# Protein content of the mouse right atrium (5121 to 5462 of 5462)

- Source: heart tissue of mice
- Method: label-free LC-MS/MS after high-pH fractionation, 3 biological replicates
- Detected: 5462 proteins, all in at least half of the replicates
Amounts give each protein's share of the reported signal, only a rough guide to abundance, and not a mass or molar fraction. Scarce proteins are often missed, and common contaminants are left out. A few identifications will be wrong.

- Cul7 Cullin-7; 1.4 ppm
- Trim16 tripartite motif-containing 16; 1.4 ppm
- Lrch1 Leucine-rich repeat and calponin homology domain-containing protein 1; 1.4 ppm
- Smpd3 Sphingomyelin phosphodiesterase 3; 1.4 ppm, detected in 2 of 3
- Rbm4b/Rbm4 RNA-binding protein 4B; 1.4 ppm
- Cuedc1 CUE domain-containing protein 1; 1.4 ppm, detected in 2 of 3
- Nav1 Neuron navigator 1; 1.4 ppm, detected in 2 of 3
- Abca6 ATP-binding cassette sub-family A member 6; 1.4 ppm
- Zmiz1 Zinc finger MIZ domain-containing protein 1; 1.4 ppm
- Unc13d Protein unc-13 homolog D; 1.4 ppm, detected in 2 of 3
- Gamt Guanidinoacetate N-methyltransferase; 1.4 ppm, detected in 2 of 3
- Mical2 [F-actin]-monooxygenase MICAL2; 1.4 ppm
- Pde4dip Myomegalin; 1.4 ppm
- Ptpn2 Tyrosine-protein phosphatase non-receptor type 2; 1.4 ppm, detected in 2 of 3
- Spats2l spermatogenesis associated, serine-rich 2-like; 1.4 ppm
- Ypel5 Protein yippee-like 5; 1.4 ppm
- Kti12 Protein KTI12 homolog; 1.4 ppm
- Exosc7 Exosome complex exonuclease RRP42; 1.4 ppm, detected in 2 of 3
- Ermp1 Endoplasmic reticulum metallopeptidase 1; 1.4 ppm
- Rab29 RAB29, member RAS oncogene family; 1.4 ppm
- Herc2 E3 ubiquitin-protein ligase HERC2; 1.4 ppm, detected in 2 of 3
- Mbd3 Methyl-CpG-binding domain protein 3; 1.3 ppm
- Megf6 multiple EGF-like-domains 6; 1.3 ppm, detected in 2 of 3
- Eef2k Eukaryotic elongation factor 2 kinase; 1.3 ppm, detected in 2 of 3
- Znrf2 E3 ubiquitin-protein ligase ZNRF2; 1.3 ppm
- Ccdc80 Coiled-coil domain-containing protein 80; 1.3 ppm
- Gba2 Non-lysosomal glucosylceramidase; 1.3 ppm, detected in 2 of 3
- Plekha1 Pleckstrin homology domain-containing family A member 1; 1.3 ppm, detected in 2 of 3
- Sult1a1 sulfotransferase family 1A, phenol-preferring, member 1; 1.3 ppm
- Fibp fibroblast growth factor (acidic) intracellular binding protein; 1.3 ppm
- Pbrm1 polybromo 1; 1.3 ppm
- Thoc2 THO complex subunit 2; 1.3 ppm, detected in 2 of 3
- Pnkd Probable thioesterase PNKD; 1.3 ppm
- Arsb arylsulfatase B; 1.3 ppm, detected in 2 of 3
- Nelfe Negative elongation factor E; 1.3 ppm
- Tnrc6b Trinucleotide repeat-containing gene 6B protein; 1.3 ppm
- Rab34 RAB34, member RAS oncogene family; 1.3 ppm, detected in 2 of 3
- Epb41l1 erythrocyte protein band 4.1-like 1; 1.3 ppm
- Exosc9 Exosome complex component RRP45; 1.3 ppm, detected in 2 of 3
- Tox4 TOX high mobility group box family member 4; 1.3 ppm, detected in 2 of 3
- Dhrs13 Dehydrogenase/reductase SDR family member 13; 1.3 ppm
- Gnaz Guanine nucleotide-binding protein G(z) subunit alpha; 1.3 ppm, detected in 2 of 3
- Pde8a High affinity cAMP-specific and IBMX-insensitive 3',5'-cyclic phosphodiesterase 8A; 1.3 ppm
- Tex2 Testis-expressed protein 2; 1.3 ppm, detected in 2 of 3
- Kctd10 potassium channel tetramerisation domain containing 10; 1.3 ppm
- Pde4b phosphodiesterase 4B, cAMP specific; 1.3 ppm, detected in 2 of 3
- Dapk3 Death-associated protein kinase 3; 1.3 ppm
- Gtpbp8 GTP-binding protein 8; 1.3 ppm, detected in 2 of 3
- Cd248 Endosialin; 1.3 ppm
- Lin7a Protein lin-7 homolog A; 1.3 ppm, detected in 2 of 3
- Gabpa GA-binding protein alpha chain; 1.3 ppm, detected in 2 of 3
- Pard3 par-3 family cell polarity regulator; 1.3 ppm
- Rnf113a2 ring finger protein 113A2; 1.3 ppm
- Cd2bp2 CD2 antigen cytoplasmic tail-binding protein 2; 1.3 ppm
- Pafah2 Platelet-activating factor acetylhydrolase 2, cytoplasmic; 1.3 ppm, detected in 2 of 3
- Shoc2 Leucine-rich repeat protein SHOC-2; 1.3 ppm, detected in 2 of 3
- Maf1 Repressor of RNA polymerase III transcription MAF1 homolog; 1.3 ppm
- F8a1 40-kDa huntingtin-associated protein; 1.3 ppm, detected in 2 of 3
- Dnajc15 DnaJ (Hsp40) homolog, subfamily C, member 15; 1.2 ppm, detected in 2 of 3
- Ptgds Prostaglandin-H2 D-isomerase; 1.2 ppm
- Tle3 Transducin-like enhancer protein 3; 1.2 ppm, detected in 2 of 3
- Tbc1d22b TBC1 domain family, member 22B; 1.2 ppm, detected in 2 of 3
- Cwf19l1 CWF19-like protein 1; 1.2 ppm
- Srf Serum response factor; 1.2 ppm
- Nat9 Alpha/beta-tubulin-N-acetyltransferase 9; 1.2 ppm, detected in 2 of 3
- Mlkl Mixed lineage kinase domain-like protein; 1.2 ppm, detected in 2 of 3
- Atg2b Autophagy-related protein 2 homolog B; 1.2 ppm, detected in 2 of 3
- Asb13 Ankyrin repeat and SOCS box protein 13; 1.2 ppm
- Smc4 Structural maintenance of chromosomes protein 4; 1.2 ppm, detected in 2 of 3
- Ddhd2 Triacylglycerol hydrolase DDHD2; 1.2 ppm, detected in 2 of 3
- Rsrc2 arginine/serine-rich coiled-coil 2; 1.2 ppm
- Ints11 Integrator complex subunit 11; 1.2 ppm
- Ppp1r14a Protein phosphatase 1 regulatory subunit 14A; 1.2 ppm, detected in 2 of 3
- Gngt2 Guanine nucleotide-binding protein G(I)/G(S)/G(O) subunit gamma-T2; 1.2 ppm
- Nckipsd NCK-interacting protein with SH3 domain; 1.2 ppm, detected in 2 of 3
- Tcf25 Ribosome quality control complex subunit TCF25; 1.2 ppm, detected in 2 of 3
- Noct Nocturnin; 1.2 ppm, detected in 2 of 3
- Ddx41 Probable ATP-dependent RNA helicase DDX41; 1.2 ppm
- Adgra2 Adhesion G protein-coupled receptor A2; 1.2 ppm, detected in 2 of 3
- Nup160 Nuclear pore complex protein Nup160; 1.2 ppm, detected in 2 of 3
- Retnlg Resistin-like gamma; 1.2 ppm, detected in 2 of 3
- Ddx20 Probable ATP-dependent RNA helicase DDX20; 1.2 ppm
- Extl3 exostoses (multiple)-like 3; 1.2 ppm, detected in 2 of 3
- Lrch3 DISP complex protein LRCH3; 1.2 ppm
- Myl6b Myosin light chain 6B; 1.2 ppm
- Naaa N-acylethanolamine-hydrolyzing acid amidase; 1.2 ppm
- Tesc Calcineurin B homologous protein 3; 1.2 ppm, detected in 2 of 3
- Atp1a3 ATPase, Na+/K+ transporting, alpha 3 polypeptide; 1.2 ppm, detected in 2 of 3
- Srr Serine racemase; 1.2 ppm, detected in 2 of 3
- Tpcn1 Two pore calcium channel protein 1; 1.2 ppm, detected in 2 of 3
- Cybb NADPH oxidase 2; 1.2 ppm, detected in 2 of 3
- Nrf1 nuclear respiratory factor 1; 1.2 ppm, detected in 2 of 3
- Cuedc2 CUE domain-containing protein 2; 1.2 ppm, detected in 2 of 3
- H2rsp RIKEN cDNA 2200002D01 gene; 1.2 ppm, detected in 2 of 3
- Fam234b Protein FAM234B; 1.2 ppm
- Ythdc2 3'-5' RNA helicase YTHDC2; 1.2 ppm
- Stk25 Serine/threonine-protein kinase 25; 1.2 ppm
- Tfpi Tissue factor pathway inhibitor; 1.2 ppm, detected in 2 of 3
- Rpap1 RNA polymerase II-associated protein 1; 1.2 ppm, detected in 2 of 3
- Cdk11b Cyclin-dependent kinase 11B; 1.2 ppm
- Nf1 Neurofibromin; 1.2 ppm
- Gprin3 G protein-regulated inducer of neurite outgrowth 3; 1.2 ppm, detected in 2 of 3
- Th Tyrosine 3-monooxygenase; 1.1 ppm, detected in 2 of 3
- Tmem242 Transmembrane protein 242; 1.1 ppm
- Sap130 Sin3A associated protein; 1.1 ppm
- Apba3 Amyloid-beta A4 precursor protein-binding family A member 3; 1.1 ppm, detected in 2 of 3
- Znf428 Zinc finger protein 428; 1.1 ppm
- Ppil3 Peptidyl-prolyl cis-trans isomerase-like 3; 1.1 ppm, detected in 2 of 3
- Nhlrc3 NHL repeat-containing protein 3; 1.1 ppm, detected in 2 of 3
- Phax Phosphorylated adapter RNA export protein; 1.1 ppm, detected in 2 of 3
- Tgfbr2 TGF-beta receptor type-2; 1.1 ppm
- Casp9 Caspase-9; 1.1 ppm, detected in 2 of 3
- Mcc mutated in colorectal cancers; 1.1 ppm, detected in 2 of 3
- Parp10 Protein mono-ADP-ribosyltransferase PARP10; 1.1 ppm, detected in 2 of 3
- Sart1 U4/U6.U5 tri-snRNP-associated protein 1; 1.1 ppm, detected in 2 of 3
- Nrbp2 nuclear receptor binding protein 2; 1.1 ppm, detected in 2 of 3
- Clip4 CAP-Gly domain-containing linker protein 4; 1.1 ppm
- Rcor3 REST corepressor 3; 1.1 ppm
- Slc12a9 Solute carrier family 12 member 9; 1.1 ppm, detected in 2 of 3
- Lpar1 Lysophosphatidic acid receptor 1; 1.1 ppm
- Rapgef2 Rap guanine nucleotide exchange factor (GEF) 2; 1.1 ppm, detected in 2 of 3
- Psme3ip1 PSME3-interacting protein; 1.1 ppm, detected in 2 of 3
- Pbld2 Phenazine biosynthesis-like domain-containing protein 2; 1.1 ppm, detected in 2 of 3
- Mtmr12 Myotubularin-related protein 12; 1.1 ppm, detected in 2 of 3
- Clcn3 H(+)/Cl(-) exchange transporter 3; 1.1 ppm, detected in 2 of 3
- Ulk1 unc-51 like kinase 1; 1.1 ppm, detected in 2 of 3
- Camk2b Calcium/calmodulin-dependent protein kinase type II subunit beta; 1.1 ppm, detected in 2 of 3
- Evl Ena/VASP-like protein; 1.1 ppm, detected in 2 of 3
- Gas7 growth arrest specific 7; 1.1 ppm
- Bltp3b Bridge-like lipid transfer protein family member 3B; 1.1 ppm, detected in 2 of 3
- Bmp3 Bone morphogenetic protein 3; 1.1 ppm, detected in 2 of 3
- She SH2 domain-containing adapter protein E; 1.1 ppm
- Nab2 NGFI-A-binding protein 2; 1.1 ppm, detected in 2 of 3
- Vamp4 vesicle-associated membrane protein 4; 1.1 ppm, detected in 2 of 3
- Pank1 Pantothenate kinase 1; 1.1 ppm, detected in 2 of 3
- Tia1 Cytotoxic granule associated RNA binding protein TIA1; 1.1 ppm, detected in 2 of 3
- Ube2q1 Ubiquitin-conjugating enzyme E2 Q1; 1.1 ppm, detected in 2 of 3
- Folr2 Folate receptor beta; 1.1 ppm
- Fen1 flap structure specific endonuclease 1; 1.1 ppm, detected in 2 of 3
- Phlda3 Pleckstrin homology-like domain family A member 3; 1 ppm, detected in 2 of 3
- Smyd2 N-lysine methyltransferase SMYD2; 1 ppm
- Ndrg3 N-myc downstream regulated gene 3; 1 ppm, detected in 2 of 3
- Cgn cingulin; 1 ppm
- Nup210 Nuclear pore membrane glycoprotein 210; 1 ppm
- Gucy1a2 guanylate cyclase 1, soluble, alpha 2; 1 ppm
- Unc119b Protein unc-119 homolog B; 1 ppm, detected in 2 of 3
- Ankrd39 Ankyrin repeat domain-containing protein 39; 1 ppm, detected in 2 of 3
- Hmox1 Heme oxygenase 1; 1 ppm, detected in 2 of 3
- Fndc5 Fibronectin type III domain-containing protein 5; 1 ppm, detected in 2 of 3
- Ceacam1 carcinoembryonic antigen-related cell adhesion molecule 1; 1 ppm, detected in 2 of 3
- Ushbp1 Harmonin-binding protein USHBP1; 1 ppm, detected in 2 of 3
- Nfyc Nuclear transcription factor Y subunit gamma; 1 ppm
- Wtap Wilms tumour 1-associating protein; 1 ppm
- Ctse Cathepsin E; 1 ppm, detected in 2 of 3
- Ppp2r5b Serine/threonine-protein phosphatase 2A 56 kDa regulatory subunit beta isoform; 1 ppm, detected in 2 of 3
- Dvl3 Segment polarity protein dishevelled homolog DVL-3; 1 ppm, detected in 2 of 3
- Scarf1 Scavenger receptor class F member 1; 1 ppm, detected in 2 of 3
- Cnot11 CCR4-NOT transcription complex subunit 11; 1 ppm, detected in 2 of 3
- Sema4b Semaphorin-4B; 1 ppm, detected in 2 of 3
- Homer2 Homer protein homolog 2; 0.99 ppm
- Zmat2 Zinc finger matrin-type protein 2; 0.99 ppm, detected in 2 of 3
- Tfip11 Tuftelin-interacting protein 11; 0.99 ppm, detected in 2 of 3
- Tmem209 Transmembrane protein 209; 0.99 ppm, detected in 2 of 3
- Tm2d2 TM2 domain-containing protein 2; 0.99 ppm, detected in 2 of 3
- Ppcdc Phosphopantothenoylcysteine decarboxylase; 0.99 ppm
- Tssc4 U5 small nuclear ribonucleoprotein TSSC4; 0.99 ppm, detected in 2 of 3
- Irak4 Interleukin-1 receptor-associated kinase 4; 0.98 ppm, detected in 2 of 3
- Arxes1 adipocyte-related X-chromosome expressed sequence 1; 0.98 ppm, detected in 2 of 3
- Antkmt Adenine nucleotide translocase lysine N-methyltransferase; 0.98 ppm, detected in 2 of 3
- Wrnip1 ATPase WRNIP1; 0.98 ppm, detected in 2 of 3
- Hlcs Biotin--protein ligase; 0.98 ppm, detected in 2 of 3
- Irs1 insulin receptor substrate 1; 0.97 ppm, detected in 2 of 3
- Scaf8 SR-related and CTD-associated factor 8; 0.97 ppm
- Atf7ip Activating transcription factor 7-interacting protein 1; 0.97 ppm, detected in 2 of 3
- Psmg3 Proteasome assembly chaperone 3; 0.97 ppm, detected in 2 of 3
- Nod1 Nucleotide-binding oligomerization domain-containing protein 1; 0.97 ppm
- Bmp2k BMP-2-inducible protein kinase; 0.97 ppm, detected in 2 of 3
- Acbd6 Acyl-CoA-binding domain-containing protein 6; 0.96 ppm
- Ints4 Integrator complex subunit 4; 0.95 ppm, detected in 2 of 3
- Gpkow G-patch domain and KOW motifs-containing protein; 0.95 ppm, detected in 2 of 3
- Pamr1 Inactive serine protease PAMR1; 0.95 ppm, detected in 2 of 3
- Pln Phospholamban; 0.94 ppm
- Fgd5 FYVE, RhoGEF and PH domain containing 5; 0.94 ppm, detected in 2 of 3
- Crtc3 CREB-regulated transcription coactivator 3; 0.94 ppm, detected in 2 of 3
- Abcc9 ATP-binding cassette sub-family C member 9; 0.94 ppm
- Fbn2 Fibrillin-2; 0.94 ppm, detected in 2 of 3
- Rgs12 Regulator of G-protein signaling 12; 0.93 ppm, detected in 2 of 3
- Luc7l Putative RNA-binding protein Luc7-like 1; 0.93 ppm, detected in 2 of 3
- Usp30 Ubiquitin carboxyl-terminal hydrolase 30; 0.92 ppm
- Cant1 Soluble calcium-activated nucleotidase 1; 0.92 ppm, detected in 2 of 3
- Agap1 Arf-GAP with GTPase, ANK repeat and PH domain-containing protein 1; 0.92 ppm, detected in 2 of 3
- Smad3 Mothers against decapentaplegic homolog 3; 0.92 ppm, detected in 2 of 3
- Msh6 DNA mismatch repair protein Msh6; 0.92 ppm, detected in 2 of 3
- R3hdm2 R3H domain containing 2; 0.91 ppm, detected in 2 of 3
- Shroom3 shroom family member 3; 0.91 ppm
- Ybx2 Y box protein 2; 0.91 ppm, detected in 2 of 3
- Strip1 Striatin-interacting protein 1; 0.9 ppm, detected in 2 of 3
- Acp2 Lysosomal acid phosphatase; 0.9 ppm, detected in 2 of 3
- Exosc1 Exosome complex component CSL4; 0.9 ppm, detected in 2 of 3
- Uqcc6 Ubiquinol-cytochrome c reductase complex assembly factor 6; 0.9 ppm, detected in 2 of 3
- Tep1 Telomerase protein component 1; 0.9 ppm, detected in 2 of 3
- Zfp362 zinc finger protein 362; 0.89 ppm, detected in 2 of 3
- COA4 Cytochrome c oxidase assembly factor 4 homolog, mitochondrial; 0.89 ppm, detected in 2 of 3
- Trappc1 Trafficking protein particle complex subunit 1; 0.89 ppm, detected in 2 of 3
- Ppig Peptidyl-prolyl cis-trans isomerase G; 0.89 ppm, detected in 2 of 3
- Ddhd1 DDHD domain containing 1; 0.88 ppm, detected in 2 of 3
- Pex16 Peroxisomal membrane protein PEX16; 0.88 ppm, detected in 2 of 3
- Wdr20 WD repeat-containing protein 20; 0.87 ppm, detected in 2 of 3
- Fbxo4 F-box only protein 4; 0.87 ppm
- Fam76b Protein FAM76B; 0.87 ppm
- Cyba Cytochrome b-245 light chain; 0.87 ppm, detected in 2 of 3
- Mettl17 Ribosome assembly protein METTL17, mitochondrial; 0.87 ppm, detected in 2 of 3
- Saysd1 SAYSvFN domain-containing protein 1; 0.86 ppm
- Slc6a4 Sodium-dependent serotonin transporter; 0.86 ppm, detected in 2 of 3
- Slamf1 Signaling lymphocytic activation molecule; 0.86 ppm, detected in 2 of 3
- Mfap1a microfibrillar-associated protein 1A; 0.86 ppm, detected in 2 of 3
- Sgk3 Serine/threonine-protein kinase Sgk3; 0.86 ppm, detected in 2 of 3
- Xrcc4 X-ray repair complementing defective repair in Chinese hamster cells 4; 0.85 ppm, detected in 2 of 3
- Pomgnt2 Protein O-linked-mannose beta-1,4-N-acetylglucosaminyltransferase 2; 0.85 ppm, detected in 2 of 3
- Mcmbp Mini-chromosome maintenance complex-binding protein; 0.85 ppm, detected in 2 of 3
- Ppp1r1a Protein phosphatase 1 regulatory subunit 1A; 0.85 ppm
- Spns1 Protein spinster homolog 1; 0.85 ppm, detected in 2 of 3
- Vmp1 Vacuole membrane protein 1; 0.85 ppm, detected in 2 of 3
- Dlc1 deleted in liver cancer 1; 0.84 ppm, detected in 2 of 3
- Usp11 Ubiquitin carboxyl-terminal hydrolase 11; 0.84 ppm
- Atxn3 Ataxin-3; 0.83 ppm, detected in 2 of 3
- Itprid2 Protein ITPRID2; 0.83 ppm, detected in 2 of 3
- Plod2 procollagen lysine, 2-oxoglutarate 5-dioxygenase 2; 0.82 ppm
- Clec11a C-type lectin domain family 11 member A; 0.82 ppm, detected in 2 of 3
- Rogdi Protein rogdi homolog; 0.82 ppm, detected in 2 of 3
- Atpsckmt ATP synthase subunit C lysine N-methyltransferase; 0.82 ppm, detected in 2 of 3
- Brd3 Bromodomain-containing protein 3; 0.82 ppm, detected in 2 of 3
- Otub2 Ubiquitin thioesterase OTUB2; 0.81 ppm, detected in 2 of 3
- Dhx32 Putative pre-mRNA-splicing factor ATP-dependent RNA helicase DHX32; 0.81 ppm, detected in 2 of 3
- Rbm5 RNA-binding protein 5; 0.81 ppm, detected in 2 of 3
- Numbl Numb-like protein; 0.81 ppm, detected in 2 of 3
- Nr2c2 Nuclear receptor subfamily 2 group C member 2; 0.8 ppm, detected in 2 of 3
- Slc43a1 solute carrier family 43, member 1; 0.8 ppm, detected in 2 of 3
- Gtf3c4 General transcription factor 3C polypeptide 4; 0.79 ppm, detected in 2 of 3
- Pcid2 PCI domain-containing protein 2; 0.78 ppm, detected in 2 of 3
- Kif1a kinesin family member 1A; 0.78 ppm, detected in 2 of 3
- Ybey Endoribonuclease YbeY; 0.78 ppm, detected in 2 of 3
- Lrrc14 Leucine-rich repeat-containing protein 14; 0.78 ppm, detected in 2 of 3
- Malsu1 Mitochondrial assembly of ribosomal large subunit protein 1; 0.77 ppm, detected in 2 of 3
- Tbxas1 Thromboxane-A synthase; 0.77 ppm, detected in 2 of 3
- Bcar1 Breast cancer anti-estrogen resistance protein 1; 0.76 ppm, detected in 2 of 3
- Ccdc85c coiled-coil domain containing 85C; 0.76 ppm, detected in 2 of 3
- Prmt7 Protein arginine N-methyltransferase 7; 0.76 ppm, detected in 2 of 3
- Matn2 matrilin 2; 0.76 ppm, detected in 2 of 3
- Traf2 TNF receptor-associated factor 2; 0.76 ppm, detected in 2 of 3
- Tceal3/Tceal5 Transcription elongation factor A protein-like 3; 0.76 ppm
- Mst1 Hepatocyte growth factor-like protein; 0.75 ppm, detected in 2 of 3
- Sos1 Son of sevenless homolog 1; 0.74 ppm, detected in 2 of 3
- Map3k3 Mitogen-activated protein kinase kinase kinase 3; 0.74 ppm, detected in 2 of 3
- Ddx19b DEAD (Asp-Glu-Ala-Asp) box polypeptide 19b; 0.74 ppm, detected in 2 of 3
- Znf24 Zinc finger protein 24; 0.74 ppm
- Polr2m DNA-directed RNA polymerase II subunit GRINL1A; 0.74 ppm, detected in 2 of 3
- Smarcd2 SWI/SNF-related matrix-associated actin-dependent regulator of chromatin subfamily D member 2; 0.74 ppm, detected in 2 of 3
- Tie1 Tyrosine-protein kinase receptor Tie-1; 0.73 ppm
- Prpf39 PRP39 pre-mRNA processing factor 39 homolog (yeast); 0.73 ppm
- Ca13 Carbonic anhydrase 13; 0.73 ppm, detected in 2 of 3
- Gpat4 Glycerol-3-phosphate acyltransferase 4; 0.73 ppm
- Cpsf1 Cleavage and polyadenylation specificity factor subunit 1; 0.72 ppm, detected in 2 of 3
- Alox15 Polyunsaturated fatty acid lipoxygenase ALOX15; 0.72 ppm, detected in 2 of 3
- Spast Spastin; 0.72 ppm, detected in 2 of 3
- Zfyve9 zinc finger, FYVE domain containing 9; 0.71 ppm, detected in 2 of 3
- Med4 Mediator of RNA polymerase II transcription subunit 4; 0.71 ppm, detected in 2 of 3
- Cnot2 CCR4-NOT transcription complex subunit 2; 0.71 ppm, detected in 2 of 3
- Cd14 Monocyte differentiation antigen CD14; 0.71 ppm
- Tcaf2 TRPM8 channel-associated factor 2; 0.69 ppm, detected in 2 of 3
- Borcs8 BLOC-1-related complex subunit 8; 0.68 ppm, detected in 2 of 3
- Ubac2 Ubiquitin-associated domain-containing protein 2; 0.68 ppm, detected in 2 of 3
- Bicc1 Protein bicaudal C homolog 1; 0.68 ppm, detected in 2 of 3
- Xrcc1 DNA repair protein XRCC1; 0.67 ppm, detected in 2 of 3
- Ccnt1 Cyclin-T1; 0.67 ppm, detected in 2 of 3
- Grip2 glutamate receptor interacting protein 2; 0.67 ppm, detected in 2 of 3
- Tmem63a Mechanosensitive cation channel TMEM63A; 0.66 ppm, detected in 2 of 3
- Pxmp2 peroxisomal membrane protein 2; 0.66 ppm, detected in 2 of 3
- Stim2 Stromal interaction molecule 2; 0.66 ppm, detected in 2 of 3
- Ddc Aromatic-L-amino-acid decarboxylase; 0.65 ppm, detected in 2 of 3
- Llgl1 lethal giant larvae homolog 1 (Drosophila); 0.64 ppm, detected in 2 of 3
- Safb2 Scaffold attachment factor B2; 0.64 ppm, detected in 2 of 3
- Sfxn4 Sideroflexin-4; 0.64 ppm, detected in 2 of 3
- Specc1l sperm antigen with calponin homology and coiled-coil domains 1-like; 0.63 ppm, detected in 2 of 3
- Gm16286 predicted gene 16286; 0.63 ppm, detected in 2 of 3
- Zhx3 Zinc fingers and homeoboxes protein 3; 0.63 ppm, detected in 2 of 3
- Klhl22 kelch-like 22; 0.63 ppm, detected in 2 of 3
- Gipc3 PDZ domain-containing protein GIPC3; 0.63 ppm, detected in 2 of 3
- Ang Angiogenin; 0.63 ppm, detected in 2 of 3
- Ascc2 Activating signal cointegrator 1 complex subunit 2; 0.63 ppm, detected in 2 of 3
- Mfsd6 major facilitator superfamily domain containing 6; 0.63 ppm, detected in 2 of 3
- Nol9 Polynucleotide 5'-hydroxyl-kinase NOL9; 0.62 ppm, detected in 2 of 3
- ENSMUSG00000036046 RIKEN cDNA 5031439G07 gene; 0.62 ppm, detected in 2 of 3
- Ubxn2b UBX domain-containing protein 2B; 0.62 ppm, detected in 2 of 3
- Nfyb Nuclear transcription factor Y subunit beta; 0.62 ppm, detected in 2 of 3
- Sulf1 Extracellular sulfatase Sulf-1; 0.61 ppm, detected in 2 of 3
- AU040320 expressed sequence AU040320; 0.6 ppm, detected in 2 of 3
- Kif3a Kinesin-like protein KIF3A; 0.59 ppm, detected in 2 of 3
- Cacna1h calcium channel, voltage-dependent, T type, alpha 1H subunit; 0.59 ppm, detected in 2 of 3
- Rem1 GTP-binding protein REM 1; 0.58 ppm, detected in 2 of 3
- Dcaf1 DDB1- and CUL4-associated factor 1; 0.58 ppm, detected in 2 of 3
- Rfc3 Replication factor C subunit 3; 0.58 ppm, detected in 2 of 3
- Tyk2 tyrosine kinase 2; 0.57 ppm, detected in 2 of 3
- Eva1b Protein eva-1 homolog B; 0.57 ppm, detected in 2 of 3
- Cpne2 Copine-2; 0.57 ppm, detected in 2 of 3
- Rasgrf2 RAS protein-specific guanine nucleotide-releasing factor 2; 0.56 ppm, detected in 2 of 3
- Ube2j2 ubiquitin-conjugating enzyme E2J 2; 0.56 ppm, detected in 2 of 3
- Camsap2 calmodulin regulated spectrin-associated protein family, member 2; 0.56 ppm, detected in 2 of 3
- Selenoh Selenoprotein H; 0.54 ppm, detected in 2 of 3
- Eif4enif1 Eukaryotic translation initiation factor 4E transporter; 0.54 ppm, detected in 2 of 3
- Pld4 5'-3' exonuclease PLD4; 0.54 ppm, detected in 2 of 3
- Lcp2 Lymphocyte cytosolic protein 2; 0.54 ppm, detected in 2 of 3
- Fam91a1 Protein FAM91A1; 0.54 ppm, detected in 2 of 3
- Zfx Zinc finger X-chromosomal protein; 0.53 ppm, detected in 2 of 3
- Ctu1 Cytoplasmic tRNA 2-thiolation protein 1; 0.53 ppm, detected in 2 of 3
- Ngrn Neugrin; 0.53 ppm, detected in 2 of 3
- Aldob Fructose-bisphosphate aldolase B; 0.52 ppm, detected in 2 of 3
- Ndel1 Nuclear distribution protein nudE-like 1; 0.52 ppm, detected in 2 of 3
- Znf771 Zinc finger protein 771; 0.51 ppm, detected in 2 of 3
- Slc6a2 Sodium-dependent noradrenaline transporter; 0.51 ppm, detected in 2 of 3
- Ncbp2 Nuclear cap-binding protein subunit 2; 0.5 ppm, detected in 2 of 3
- Igf1r insulin-like growth factor I receptor; 0.5 ppm, detected in 2 of 3
- Carns1 carnosine synthase 1; 0.5 ppm, detected in 2 of 3
- Ankrd52 Serine/threonine-protein phosphatase 6 regulatory ankyrin repeat subunit C; 0.5 ppm, detected in 2 of 3
- Rnf170 E3 ubiquitin-protein ligase RNF170; 0.5 ppm, detected in 2 of 3
- Colec11 collectin sub-family member 11; 0.49 ppm, detected in 2 of 3
- Cd109 CD109 antigen; 0.48 ppm, detected in 2 of 3
- Nob1 RNA-binding protein NOB1; 0.47 ppm, detected in 2 of 3
- Crtc1 CREB-regulated transcription coactivator 1; 0.47 ppm, detected in 2 of 3
- Bcl10 B-cell lymphoma/leukemia 10; 0.46 ppm, detected in 2 of 3
- Hcfc2 Host cell factor 2; 0.45 ppm, detected in 2 of 3
- Parg poly (ADP-ribose) glycohydrolase; 0.44 ppm, detected in 2 of 3
- C1qtnf3 C1q and tumor necrosis factor related protein 3; 0.43 ppm, detected in 2 of 3
- Fhip1a FHF complex subunit HOOK-interacting protein 1A; 0.43 ppm, detected in 2 of 3
- Nhsl1 NHS-like protein 1; 0.42 ppm, detected in 2 of 3
- St3gal5 Lactosylceramide alpha-2,3-sialyltransferase; 0.41 ppm, detected in 2 of 3
- Hmgn3 High mobility group nucleosome-binding domain-containing protein 3; 0.41 ppm, detected in 2 of 3
- Mgmt Methylated-DNA--protein-cysteine methyltransferase; 0.39 ppm, detected in 2 of 3
- Sipa1l2 Signal-induced proliferation-associated 1-like protein 2; 0.39 ppm, detected in 2 of 3
- Wfdc1 WAP four-disulfide core domain protein 1; 0.37 ppm, detected in 2 of 3
- Spg11 Spatacsin; 0.32 ppm, detected in 2 of 3
- Msto1 misato homolog 1 (Drosophila); 0.26 ppm, detected in 2 of 3